clr3 (Histone deacetylase clr3) in Schizosaccharomyces pombe [P56523]

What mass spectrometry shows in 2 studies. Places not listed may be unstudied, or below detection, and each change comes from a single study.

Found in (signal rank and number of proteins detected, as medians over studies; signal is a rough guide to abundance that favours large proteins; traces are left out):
* cultured cells: #2100 of 3600 (1 study)

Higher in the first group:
* Schizosaccharomyces pombe whole-cell lysates; phosphate-free medium for 12 h vs before starvation: 1.4×
* Schizosaccharomyces pombe whole-cell lysates; phosphate-free medium for 24 h vs before starvation: 1.8×